Cortical metabolites in streptozotocin-diabetic versus control mice after microwave fixation

Streptozotocin treatment destroys pancreatic beta cells and leaves mice insulin-deficient and hyperglycemic, modelling type 1 diabetes. Diabetic and vehicle-injected mice were killed by focused microwave irradiation to preserve brain metabolites at their in vivo levels, and cortex was analysed by gas chromatography–mass spectrometry.

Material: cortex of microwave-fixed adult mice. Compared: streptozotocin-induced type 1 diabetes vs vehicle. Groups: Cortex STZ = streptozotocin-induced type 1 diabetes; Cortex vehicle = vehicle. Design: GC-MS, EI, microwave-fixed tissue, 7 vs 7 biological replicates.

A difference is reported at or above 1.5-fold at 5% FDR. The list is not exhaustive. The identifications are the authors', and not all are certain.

Of 53 compounds tested, 7 were higher and 7 lower in “Cortex STZ” than in “Cortex vehicle”.

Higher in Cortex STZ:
compound,fold change,replicates agreeing,q
Fructose,5×,7/7,2e-07
Glucose,4.6×,7/7,2e-06
Valine,2.3×,7/7,6e-07
Leucine,2.1×,7/7,3e-07
Isoleucine,2.1×,7/7,2e-07
Sorbitol,1.7×,7/7,0.02
Pantothenic acid,1.6×,7/7,0.0005

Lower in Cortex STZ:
metabolite,fold change,replicates agreeing,q
Taurine,1.9×,7/7,3e-05
AMP,1.9×,7/7,0.003
Pyrophosphate,1.8×,7/7,0.03
Lysine,1.6×,7/7,0.02
Glutamic acid,1.6×,7/7,0.0003
Glycerol 1-phosphate,1.6×,7/7,0.003
Aspartic acid,1.5×,7/7,0.002

Glucose, fructose and sorbitol all rise together; the last two are products of the polyol pathway, which converts excess glucose to sorbitol and then fructose under hyperglycemia. The branched-chain amino acids valine, leucine and isoleucine increase as well, a typical consequence of insulin deficiency. Taurine, glutamate, aspartate and AMP are lower.